== Crude microsomes versus whole-cell lysate in human HEK293T cells expressing tagged REEP5 (rows 1–239 of 3827) ==

HEK293T cells carrying cleavable, epitope-tagged REEP5 were lysed by Dounce homogenization, and differential centrifugation was used to pellet a crude microsomal fraction. This comparison shows which proteins are enriched or depleted in microsomes relative to the starting lysate.

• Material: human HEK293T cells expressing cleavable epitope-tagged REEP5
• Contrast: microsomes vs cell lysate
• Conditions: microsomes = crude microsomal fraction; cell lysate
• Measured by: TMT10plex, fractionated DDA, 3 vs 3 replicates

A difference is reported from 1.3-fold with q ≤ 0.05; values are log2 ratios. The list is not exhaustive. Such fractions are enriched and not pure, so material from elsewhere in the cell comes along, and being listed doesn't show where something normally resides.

Of 6388 proteins compared, 2117 were higher and 1710 lower in “microsomes” than in “cell lysate”.

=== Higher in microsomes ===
{"symbol": "RPL35", "log2_ratio": "+3.1", "same_direction_in": "3/3", "q": 0.002}
{"symbol": "RPL35A", "log2_ratio": "+3.1", "same_direction_in": "3/3", "q": 0.002}
{"symbol": "ITPR3", "log2_ratio": "+3.1", "same_direction_in": "3/3", "q": 0.002}
{"symbol": "RBMX", "log2_ratio": "+3.0", "same_direction_in": "3/3", "q": 0.003}
{"symbol": "ITPR1", "log2_ratio": "+2.9", "same_direction_in": "3/3", "q": 0.002}
{"symbol": "CHLSN", "log2_ratio": "+2.9", "same_direction_in": "3/3", "q": 0.003}
{"symbol": "RPL29", "log2_ratio": "+2.9", "same_direction_in": "3/3", "q": 0.002}
{"symbol": "ITPR2", "log2_ratio": "+2.8", "same_direction_in": "3/3", "q": 0.002}
{"symbol": "RPL23A", "log2_ratio": "+2.8", "same_direction_in": "3/3", "q": 0.002}
{"symbol": "RBMXL1", "log2_ratio": "+2.8", "same_direction_in": "3/3", "q": 0.004}
{"symbol": "RPL31", "log2_ratio": "+2.8", "same_direction_in": "3/3", "q": 0.001}
{"symbol": "RPL19", "log2_ratio": "+2.7", "same_direction_in": "3/3", "q": 0.002}
{"symbol": "RPL36", "log2_ratio": "+2.7", "same_direction_in": "3/3", "q": 0.002}
{"symbol": "RPL13", "log2_ratio": "+2.7", "same_direction_in": "3/3", "q": 0.002}
{"symbol": "RPS15", "log2_ratio": "+2.7", "same_direction_in": "3/3", "q": 0.002}
{"symbol": "RPL21", "log2_ratio": "+2.7", "same_direction_in": "3/3", "q": 0.002}
{"symbol": "MTCH1", "log2_ratio": "+2.7", "same_direction_in": "3/3", "q": 0.002}
{"symbol": "NCL", "log2_ratio": "+2.7", "same_direction_in": "3/3", "q": 0.001}
{"symbol": "RPL7A", "log2_ratio": "+2.6", "same_direction_in": "3/3", "q": 0.002}
{"symbol": "RPL27", "log2_ratio": "+2.6", "same_direction_in": "3/3", "q": 0.002}
{"symbol": "RPL6", "log2_ratio": "+2.6", "same_direction_in": "3/3", "q": 0.002}
{"symbol": "H1-0", "log2_ratio": "+2.6", "same_direction_in": "3/3", "q": 0.006}
{"symbol": "RPL37A", "log2_ratio": "+2.5", "same_direction_in": "3/3", "q": 0.003}
{"symbol": "RPL28", "log2_ratio": "+2.5", "same_direction_in": "3/3", "q": 0.002}
{"symbol": "RPL30", "log2_ratio": "+2.4", "same_direction_in": "3/3", "q": 0.002}
{"symbol": "RPL34", "log2_ratio": "+2.4", "same_direction_in": "3/3", "q": 0.002}
{"symbol": "RPL10A", "log2_ratio": "+2.4", "same_direction_in": "3/3", "q": 0.002}
{"symbol": "RPL18A", "log2_ratio": "+2.4", "same_direction_in": "3/3", "q": 0.002}
{"symbol": "CREB3L2", "log2_ratio": "+2.4", "same_direction_in": "3/3", "q": 0.002}
{"symbol": "RPL8", "log2_ratio": "+2.4", "same_direction_in": "3/3", "q": 0.001}
{"symbol": "RPL32", "log2_ratio": "+2.4", "same_direction_in": "3/3", "q": 0.003}
{"symbol": "GOSR1", "log2_ratio": "+2.4", "same_direction_in": "3/3", "q": 0.0007}
{"symbol": "RPL13A", "log2_ratio": "+2.4", "same_direction_in": "3/3", "q": 0.002}
{"symbol": "TMED10", "log2_ratio": "+2.3", "same_direction_in": "3/3", "q": 0.001}
{"symbol": "PLXDC2", "log2_ratio": "+2.3", "same_direction_in": "3/3", "q": 0.0007}
{"symbol": "RPL14", "log2_ratio": "+2.3", "same_direction_in": "3/3", "q": 0.002}
{"symbol": "RPS3A", "log2_ratio": "+2.3", "same_direction_in": "3/3", "q": 0.001}
{"symbol": "HP1BP3", "log2_ratio": "+2.3", "same_direction_in": "3/3", "q": 0.003}
{"symbol": "RPL15", "log2_ratio": "+2.3", "same_direction_in": "3/3", "q": 0.002}
{"symbol": "YBX1", "log2_ratio": "+2.3", "same_direction_in": "3/3", "q": 0.003}
{"symbol": "RPS8", "log2_ratio": "+2.3", "same_direction_in": "3/3", "q": 0.001}
{"symbol": "RPL26L1", "log2_ratio": "+2.3", "same_direction_in": "3/3", "q": 0.002}
{"symbol": "NOL7", "log2_ratio": "+2.3", "same_direction_in": "3/3", "q": 0.003}
{"symbol": "RPL27A", "log2_ratio": "+2.3", "same_direction_in": "3/3", "q": 0.002}
{"symbol": "RTTN", "log2_ratio": "+2.3", "same_direction_in": "3/3", "q": 0.001}
{"symbol": "RPL26", "log2_ratio": "+2.3", "same_direction_in": "3/3", "q": 0.002}
{"symbol": "RPL11", "log2_ratio": "+2.3", "same_direction_in": "3/3", "q": 0.002}
{"symbol": "RPL3", "log2_ratio": "+2.3", "same_direction_in": "3/3", "q": 0.002}
{"symbol": "RPL36A", "log2_ratio": "+2.3", "same_direction_in": "3/3", "q": 0.002}
{"symbol": "LLPH", "log2_ratio": "+2.3", "same_direction_in": "3/3", "q": 0.002}
{"symbol": "RPL7", "log2_ratio": "+2.2", "same_direction_in": "3/3", "q": 0.002}
{"symbol": "RPL36AL", "log2_ratio": "+2.2", "same_direction_in": "3/3", "q": 0.002}
{"symbol": "RPS14", "log2_ratio": "+2.2", "same_direction_in": "3/3", "q": 0.003}
{"symbol": "SPRYD7", "log2_ratio": "+2.2", "same_direction_in": "3/3", "q": 0.001}
{"symbol": "PRKRA", "log2_ratio": "+2.2", "same_direction_in": "3/3", "q": 0.002}
{"symbol": "SRSF3", "log2_ratio": "+2.2", "same_direction_in": "3/3", "q": 0.005}
{"symbol": "YBX3", "log2_ratio": "+2.2", "same_direction_in": "3/3", "q": 0.002}
{"symbol": "SRSF1", "log2_ratio": "+2.2", "same_direction_in": "3/3", "q": 0.001}
{"symbol": "AP1AR", "log2_ratio": "+2.2", "same_direction_in": "3/3", "q": 0.0007}
{"symbol": "GYG1", "log2_ratio": "+2.1", "same_direction_in": "3/3", "q": 0.0007}
{"symbol": "RPL22", "log2_ratio": "+2.1", "same_direction_in": "3/3", "q": 0.002}
{"symbol": "RPL18", "log2_ratio": "+2.1", "same_direction_in": "3/3", "q": 0.002}
{"symbol": "RPL37", "log2_ratio": "+2.1", "same_direction_in": "3/3", "q": 0.002}
{"symbol": "SPRY1", "log2_ratio": "+2.1", "same_direction_in": "3/3", "q": 0.0009}
{"symbol": "FAM234B", "log2_ratio": "+2.1", "same_direction_in": "3/3", "q": 0.002}
{"symbol": "RPL4", "log2_ratio": "+2.1", "same_direction_in": "3/3", "q": 0.002}
{"symbol": "RPS24", "log2_ratio": "+2.1", "same_direction_in": "3/3", "q": 0.002}
{"symbol": "DIPK2A", "log2_ratio": "+2.1", "same_direction_in": "3/3", "q": 0.001}
{"symbol": "RPS26", "log2_ratio": "+2.1", "same_direction_in": "3/3", "q": 0.002}
{"symbol": "IGF2R", "log2_ratio": "+2.1", "same_direction_in": "3/3", "q": 0.0007}
{"symbol": "EBNA1BP2", "log2_ratio": "+2.1", "same_direction_in": "3/3", "q": 0.003}
{"symbol": "FIG4", "log2_ratio": "+2.1", "same_direction_in": "3/3", "q": 0.002}
{"symbol": "STAU1", "log2_ratio": "+2.1", "same_direction_in": "3/3", "q": 0.003}
{"symbol": "RPL12", "log2_ratio": "+2.0", "same_direction_in": "3/3", "q": 0.004}
{"symbol": "PAM", "log2_ratio": "+2.0", "same_direction_in": "3/3", "q": 0.001}
{"symbol": "RPL5", "log2_ratio": "+2.0", "same_direction_in": "3/3", "q": 0.002}
{"symbol": "CCDC137", "log2_ratio": "+2.0", "same_direction_in": "3/3", "q": 0.002}
{"symbol": "LMAN1", "log2_ratio": "+2.0", "same_direction_in": "3/3", "q": 0.0008}
{"symbol": "VIM", "log2_ratio": "+2.0", "same_direction_in": "3/3", "q": 0.002}
{"symbol": "ATP6V0A2", "log2_ratio": "+2.0", "same_direction_in": "3/3", "q": 0.0008}
{"symbol": "PABPC1L", "log2_ratio": "+2.0", "same_direction_in": "3/3", "q": 0.001}
{"symbol": "FAM219B", "log2_ratio": "+2.0", "same_direction_in": "3/3", "q": 0.002}
{"symbol": "TMED7", "log2_ratio": "+2.0", "same_direction_in": "3/3", "q": 0.001}
{"symbol": "RPS9", "log2_ratio": "+2.0", "same_direction_in": "3/3", "q": 0.002}
{"symbol": "SLC30A6", "log2_ratio": "+2.0", "same_direction_in": "3/3", "q": 0.001}
{"symbol": "RPL17", "log2_ratio": "+2.0", "same_direction_in": "3/3", "q": 0.002}
{"symbol": "PABPC1L2A", "log2_ratio": "+2.0", "same_direction_in": "3/3", "q": 0.001}
{"symbol": "VAMP4", "log2_ratio": "+2.0", "same_direction_in": "3/3", "q": 0.002}
{"symbol": "IMPDH1", "log2_ratio": "+2.0", "same_direction_in": "3/3", "q": 0.0007}
{"symbol": "RPLP0", "log2_ratio": "+2.0", "same_direction_in": "3/3", "q": 0.002}
{"symbol": "ZCRB1", "log2_ratio": "+2.0", "same_direction_in": "3/3", "q": 0.002}
{"symbol": "C11orf98", "log2_ratio": "+2.0", "same_direction_in": "3/3", "q": 0.005}
{"symbol": "ATG9A", "log2_ratio": "+2.0", "same_direction_in": "3/3", "q": 0.0007}
{"symbol": "IMPDH2", "log2_ratio": "+2.0", "same_direction_in": "3/3", "q": 0.0007}
{"symbol": "CEMIP2", "log2_ratio": "+2.0", "same_direction_in": "3/3", "q": 0.003}
{"symbol": "CLCN4", "log2_ratio": "+1.9", "same_direction_in": "3/3", "q": 0.0007}
{"symbol": "FAM114A2", "log2_ratio": "+1.9", "same_direction_in": "3/3", "q": 0.0007}
{"symbol": "SVIL", "log2_ratio": "+1.9", "same_direction_in": "3/3", "q": 0.0007}
{"symbol": "CCDC9", "log2_ratio": "+1.9", "same_direction_in": "3/3", "q": 0.002}
{"symbol": "PABPC4", "log2_ratio": "+1.9", "same_direction_in": "3/3", "q": 0.002}
{"symbol": "SYNGR2", "log2_ratio": "+1.9", "same_direction_in": "3/3", "q": 0.001}
{"symbol": "PABPC1", "log2_ratio": "+1.9", "same_direction_in": "3/3", "q": 0.001}
{"symbol": "LIMA1", "log2_ratio": "+1.9", "same_direction_in": "3/3", "q": 0.008}
{"symbol": "ERP44", "log2_ratio": "+1.9", "same_direction_in": "3/3", "q": 0.0007}
{"symbol": "TGOLN2", "log2_ratio": "+1.9", "same_direction_in": "3/3", "q": 0.002}
{"symbol": "FTH1", "log2_ratio": "+1.9", "same_direction_in": "3/3", "q": 0.001}
{"symbol": "MKRN1", "log2_ratio": "+1.9", "same_direction_in": "3/3", "q": 0.002}
{"symbol": "YIPF4", "log2_ratio": "+1.9", "same_direction_in": "3/3", "q": 0.002}
{"symbol": "CLK2", "log2_ratio": "+1.9", "same_direction_in": "3/3", "q": 0.002}
{"symbol": "REXO4", "log2_ratio": "+1.9", "same_direction_in": "3/3", "q": 0.003}
{"symbol": "GYS1", "log2_ratio": "+1.9", "same_direction_in": "3/3", "q": 0.0008}
{"symbol": "TFRC", "log2_ratio": "+1.9", "same_direction_in": "3/3", "q": 0.002}
{"symbol": "NOL12", "log2_ratio": "+1.9", "same_direction_in": "3/3", "q": 0.002}
{"symbol": "RBM34", "log2_ratio": "+1.9", "same_direction_in": "3/3", "q": 0.003}
{"symbol": "H1-4", "log2_ratio": "+1.9", "same_direction_in": "3/3", "q": 0.007}
{"symbol": "PABPC4L", "log2_ratio": "+1.9", "same_direction_in": "3/3", "q": 0.001}
{"symbol": "H1-2", "log2_ratio": "+1.9", "same_direction_in": "3/3", "q": 0.007}
{"symbol": "H1-3", "log2_ratio": "+1.9", "same_direction_in": "3/3", "q": 0.007}
{"symbol": "NAGPA", "log2_ratio": "+1.9", "same_direction_in": "3/3", "q": 0.001}
{"symbol": "YIPF1", "log2_ratio": "+1.9", "same_direction_in": "3/3", "q": 0.001}

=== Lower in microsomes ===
{"gene_name": "NDUFA13", "log2_ratio": -2.6, "same_direction_in": "3/3", "q": 0.04}
{"gene_name": "HSPE1", "log2_ratio": -2.4, "same_direction_in": "3/3", "q": 0.002}
{"gene_name": "NDUFA5", "log2_ratio": -2.3, "same_direction_in": "3/3", "q": 0.003}
{"gene_name": "NIPSNAP2", "log2_ratio": -2.3, "same_direction_in": "3/3", "q": 0.003}
{"gene_name": "HSPD1", "log2_ratio": -2.2, "same_direction_in": "3/3", "q": 0.002}
{"gene_name": "PRDX3", "log2_ratio": -2.2, "same_direction_in": "3/3", "q": 0.003}
{"gene_name": "QRSL1", "log2_ratio": -2.1, "same_direction_in": "3/3", "q": 0.002}
{"gene_name": "HDHD5", "log2_ratio": -2.1, "same_direction_in": "3/3", "q": 0.003}
{"gene_name": "COQ9", "log2_ratio": -2.1, "same_direction_in": "3/3", "q": 0.002}
{"gene_name": "HINT2", "log2_ratio": -2.1, "same_direction_in": "3/3", "q": 0.002}
{"gene_name": "GPT2", "log2_ratio": -2.0, "same_direction_in": "3/3", "q": 0.002}
{"gene_name": "SUCLG2", "log2_ratio": -2.0, "same_direction_in": "3/3", "q": 0.003}
{"gene_name": "MTERF4", "log2_ratio": -2.0, "same_direction_in": "3/3", "q": 0.003}
{"gene_name": "TBRG4", "log2_ratio": -2.0, "same_direction_in": "3/3", "q": 0.002}
{"gene_name": "TXN2", "log2_ratio": -2.0, "same_direction_in": "3/3", "q": 0.002}
{"gene_name": "MGME1", "log2_ratio": -2.0, "same_direction_in": "3/3", "q": 0.003}
{"gene_name": "FASTKD2", "log2_ratio": -2.0, "same_direction_in": "3/3", "q": 0.002}
{"gene_name": "PITRM1", "log2_ratio": -1.9, "same_direction_in": "3/3", "q": 0.002}
{"gene_name": "SOD2", "log2_ratio": -1.9, "same_direction_in": "3/3", "q": 0.002}
{"gene_name": "STOML2", "log2_ratio": -1.9, "same_direction_in": "3/3", "q": 0.02}
{"gene_name": "ACAD8", "log2_ratio": -1.9, "same_direction_in": "3/3", "q": 0.002}
{"gene_name": "HADH", "log2_ratio": -1.9, "same_direction_in": "3/3", "q": 0.003}
{"gene_name": "GLS", "log2_ratio": -1.9, "same_direction_in": "3/3", "q": 0.004}
{"gene_name": "GLUD2", "log2_ratio": -1.9, "same_direction_in": "3/3", "q": 0.003}
{"gene_name": "PMPCB", "log2_ratio": -1.9, "same_direction_in": "3/3", "q": 0.002}
{"gene_name": "NOA1", "log2_ratio": -1.9, "same_direction_in": "3/3", "q": 0.002}
{"gene_name": "TUFM", "log2_ratio": -1.9, "same_direction_in": "3/3", "q": 0.002}
{"gene_name": "FASTKD5", "log2_ratio": -1.8, "same_direction_in": "3/3", "q": 0.002}
{"gene_name": "ACOT1", "log2_ratio": -1.8, "same_direction_in": "3/3", "q": 0.002}
{"gene_name": "OXCT1", "log2_ratio": -1.8, "same_direction_in": "3/3", "q": 0.002}
{"gene_name": "MRRF", "log2_ratio": -1.8, "same_direction_in": "3/3", "q": 0.002}
{"gene_name": "ALDH1B1", "log2_ratio": -1.8, "same_direction_in": "3/3", "q": 0.003}
{"gene_name": "ACAT1", "log2_ratio": -1.8, "same_direction_in": "3/3", "q": 0.002}
{"gene_name": "ME2", "log2_ratio": -1.8, "same_direction_in": "3/3", "q": 0.002}
{"gene_name": "SUCLA2", "log2_ratio": -1.8, "same_direction_in": "3/3", "q": 0.002}
{"gene_name": "MRPS28", "log2_ratio": -1.8, "same_direction_in": "3/3", "q": 0.002}
{"gene_name": "GLUD1", "log2_ratio": -1.8, "same_direction_in": "3/3", "q": 0.003}
{"gene_name": "TFAM", "log2_ratio": -1.8, "same_direction_in": "3/3", "q": 0.004}
{"gene_name": "ETFA", "log2_ratio": -1.8, "same_direction_in": "3/3", "q": 0.002}
{"gene_name": "SSBP1", "log2_ratio": -1.8, "same_direction_in": "3/3", "q": 0.004}
{"gene_name": "ATP5F1D", "log2_ratio": -1.8, "same_direction_in": "3/3", "q": 0.008}
{"gene_name": "CLPP", "log2_ratio": -1.8, "same_direction_in": "3/3", "q": 0.002}
{"gene_name": "MTHFD2", "log2_ratio": -1.8, "same_direction_in": "3/3", "q": 0.003}
{"gene_name": "CS", "log2_ratio": -1.7, "same_direction_in": "3/3", "q": 0.002}
{"gene_name": "TRMT61B", "log2_ratio": -1.7, "same_direction_in": "3/3", "q": 0.002}
{"gene_name": "PDSS1", "log2_ratio": -1.7, "same_direction_in": "3/3", "q": 0.002}
{"gene_name": "NDUFAF7", "log2_ratio": -1.7, "same_direction_in": "3/3", "q": 0.003}
{"gene_name": "HSD17B10", "log2_ratio": -1.7, "same_direction_in": "3/3", "q": 0.001}
{"gene_name": "MAIP1", "log2_ratio": -1.7, "same_direction_in": "3/3", "q": 0.007}
{"gene_name": "FECH", "log2_ratio": -1.7, "same_direction_in": "3/3", "q": 0.002}
{"gene_name": "FDX1", "log2_ratio": -1.7, "same_direction_in": "3/3", "q": 0.003}
{"gene_name": "ATP5F1A", "log2_ratio": -1.7, "same_direction_in": "3/3", "q": 0.005}
{"gene_name": "ACADM", "log2_ratio": -1.7, "same_direction_in": "3/3", "q": 0.003}
{"gene_name": "ATP5PF", "log2_ratio": -1.7, "same_direction_in": "3/3", "q": 0.002}
{"gene_name": "MMUT", "log2_ratio": -1.7, "same_direction_in": "3/3", "q": 0.002}
{"gene_name": "ATP5MC3", "log2_ratio": -1.7, "same_direction_in": "3/3", "q": 0.02}
{"gene_name": "LARS2", "log2_ratio": -1.7, "same_direction_in": "3/3", "q": 0.002}
{"gene_name": "PDHB", "log2_ratio": -1.7, "same_direction_in": "3/3", "q": 0.002}
{"gene_name": "ADGRV1", "log2_ratio": -1.7, "same_direction_in": "3/3", "q": 0.002}
{"gene_name": "VARS2", "log2_ratio": -1.7, "same_direction_in": "3/3", "q": 0.002}
{"gene_name": "NDUFS8", "log2_ratio": -1.7, "same_direction_in": "3/3", "q": 0.02}
{"gene_name": "FXN", "log2_ratio": -1.7, "same_direction_in": "3/3", "q": 0.002}
{"gene_name": "TRAP1", "log2_ratio": -1.6, "same_direction_in": "3/3", "q": 0.001}
{"gene_name": "SLIRP", "log2_ratio": -1.6, "same_direction_in": "3/3", "q": 0.003}
{"gene_name": "LRPPRC", "log2_ratio": -1.6, "same_direction_in": "3/3", "q": 0.002}
{"gene_name": "GTPBP6", "log2_ratio": -1.6, "same_direction_in": "3/3", "q": 0.002}
{"gene_name": "GATB", "log2_ratio": -1.6, "same_direction_in": "3/3", "q": 0.003}
{"gene_name": "AK3", "log2_ratio": -1.6, "same_direction_in": "3/3", "q": 0.003}
{"gene_name": "MDH2", "log2_ratio": -1.6, "same_direction_in": "3/3", "q": 0.003}
{"gene_name": "IARS2", "log2_ratio": -1.6, "same_direction_in": "3/3", "q": 0.003}
{"gene_name": "EARS2", "log2_ratio": -1.6, "same_direction_in": "3/3", "q": 0.002}
{"gene_name": "ACO2", "log2_ratio": -1.6, "same_direction_in": "3/3", "q": 0.002}
{"gene_name": "IDH3B", "log2_ratio": -1.6, "same_direction_in": "3/3", "q": 0.003}
{"gene_name": "IDH3A", "log2_ratio": -1.6, "same_direction_in": "3/3", "q": 0.002}
{"gene_name": "DLD", "log2_ratio": -1.6, "same_direction_in": "3/3", "q": 0.004}
{"gene_name": "NFS1", "log2_ratio": -1.6, "same_direction_in": "3/3", "q": 0.002}
{"gene_name": "RPUSD3", "log2_ratio": -1.6, "same_direction_in": "3/3", "q": 0.003}
{"gene_name": "SLC25A13", "log2_ratio": -1.6, "same_direction_in": "3/3", "q": 0.007}
{"gene_name": "COQ5", "log2_ratio": -1.6, "same_direction_in": "3/3", "q": 0.003}
{"gene_name": "ACAA2", "log2_ratio": -1.5, "same_direction_in": "3/3", "q": 0.002}
{"gene_name": "NNT", "log2_ratio": -1.5, "same_direction_in": "3/3", "q": 0.01}
{"gene_name": "GRPEL1", "log2_ratio": -1.5, "same_direction_in": "3/3", "q": 0.002}
{"gene_name": "UQCC1", "log2_ratio": -1.5, "same_direction_in": "3/3", "q": 0.006}
{"gene_name": "AARS2", "log2_ratio": -1.5, "same_direction_in": "3/3", "q": 0.002}
{"gene_name": "ACOT13", "log2_ratio": -1.5, "same_direction_in": "3/3", "q": 0.001}
{"gene_name": "ABAT", "log2_ratio": -1.5, "same_direction_in": "3/3", "q": 0.002}
{"gene_name": "ALDH1L2", "log2_ratio": -1.5, "same_direction_in": "3/3", "q": 0.008}
{"gene_name": "C1QBP", "log2_ratio": -1.5, "same_direction_in": "3/3", "q": 0.007}
{"gene_name": "COX5A", "log2_ratio": -1.5, "same_direction_in": "3/3", "q": 0.004}
{"gene_name": "DARS2", "log2_ratio": -1.5, "same_direction_in": "3/3", "q": 0.003}
{"gene_name": "WARS2", "log2_ratio": -1.5, "same_direction_in": "3/3", "q": 0.003}
{"gene_name": "ATP5F1B", "log2_ratio": -1.5, "same_direction_in": "3/3", "q": 0.01}
{"gene_name": "ALDH2", "log2_ratio": -1.5, "same_direction_in": "3/3", "q": 0.003}
{"gene_name": "ARG2", "log2_ratio": -1.5, "same_direction_in": "3/3", "q": 0.002}
{"gene_name": "MCAT", "log2_ratio": -1.5, "same_direction_in": "3/3", "q": 0.003}
{"gene_name": "ALAS1", "log2_ratio": -1.5, "same_direction_in": "3/3", "q": 0.002}
{"gene_name": "IDH3G", "log2_ratio": -1.5, "same_direction_in": "3/3", "q": 0.002}
{"gene_name": "ECHS1", "log2_ratio": -1.5, "same_direction_in": "3/3", "q": 0.003}
{"gene_name": "HSPA9", "log2_ratio": -1.5, "same_direction_in": "3/3", "q": 0.003}
{"gene_name": "MTHFD1L", "log2_ratio": -1.5, "same_direction_in": "3/3", "q": 0.002}
{"gene_name": "NDUFS4", "log2_ratio": -1.5, "same_direction_in": "3/3", "q": 0.01}
{"gene_name": "OAT", "log2_ratio": -1.5, "same_direction_in": "3/3", "q": 0.002}
{"gene_name": "GCDH", "log2_ratio": -1.5, "same_direction_in": "3/3", "q": 0.02}
{"gene_name": "GCAT", "log2_ratio": -1.5, "same_direction_in": "3/3", "q": 0.002}
{"gene_name": "LONP1", "log2_ratio": -1.5, "same_direction_in": "3/3", "q": 0.003}
{"gene_name": "PRORP", "log2_ratio": -1.5, "same_direction_in": "3/3", "q": 0.003}
{"gene_name": "MRM3", "log2_ratio": -1.4, "same_direction_in": "3/3", "q": 0.003}
{"gene_name": "CHCHD3", "log2_ratio": -1.4, "same_direction_in": "3/3", "q": 0.02}
{"gene_name": "NDUFA6", "log2_ratio": -1.4, "same_direction_in": "3/3", "q": 0.003}
{"gene_name": "SUPV3L1", "log2_ratio": -1.4, "same_direction_in": "3/3", "q": 0.004}
{"gene_name": "GOT2", "log2_ratio": -1.4, "same_direction_in": "3/3", "q": 0.002}
{"gene_name": "MRPL10", "log2_ratio": -1.4, "same_direction_in": "3/3", "q": 0.008}
{"gene_name": "GTPBP8", "log2_ratio": -1.4, "same_direction_in": "3/3", "q": 0.005}
{"gene_name": "POLG2", "log2_ratio": -1.4, "same_direction_in": "3/3", "q": 0.003}
{"gene_name": "PC", "log2_ratio": -1.4, "same_direction_in": "3/3", "q": 0.002}
{"gene_name": "PRKAR1B", "log2_ratio": -1.4, "same_direction_in": "3/3", "q": 0.03}
{"gene_name": "RARS2", "log2_ratio": -1.4, "same_direction_in": "3/3", "q": 0.002}
{"gene_name": "ATP5PO", "log2_ratio": -1.4, "same_direction_in": "3/3", "q": 0.005}
{"gene_name": "UQCRC1", "log2_ratio": -1.4, "same_direction_in": "3/3", "q": 0.02}

Large-subunit ribosomal proteins and the IP3 receptors ITPR1-3 are among the most enriched, consistent with rough ER membranes in the microsomal pellet. Mitochondrial matrix and inner-membrane proteins (HSPD1, HSPE1, SOD2, TUFM, PRDX3, complex I subunits) are depleted, as mitochondria are mostly removed in earlier spins. Nucleolin, RBMX and histone H1.0 also rise, indicating nuclear carryover into the crude fraction.